TUBB3, Tubulin beta-3 chain in Oryza sativa

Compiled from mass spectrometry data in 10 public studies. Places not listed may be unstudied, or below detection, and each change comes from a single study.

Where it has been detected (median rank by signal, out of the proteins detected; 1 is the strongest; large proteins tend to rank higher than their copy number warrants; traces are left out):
* anther [rank 65 of 1700 (1 study)]
* seedling [rank 110 of 4200 (1 study)]
* leaf [rank 220 of 5200 (6 studies, 150 to 4400)]
* seed [rank 270 of 6000 (1 study)]
* leaf (Oryza sativa with Magnaporthe oryzae) [rank 340 of 2300 (1 study)]
* leaf (Oryza sativa with Schizotetranychus oryzae) [rank 270 of 510 (1 study)]
* shoot [rank 1600 of 4300 (1 study)]
* shoot (Oryza sativa with Rhizoctonia solani) [rank 1700 of 4300 (1 study)]
* cultured cells [rank 1200 of 1900 (1 study)]

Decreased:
* Schizotetranychus oryzae infestation vs control [leaves of greenhouse-grown Oryza sativa cv. Nipponbare plants]: 1.5× (n=3)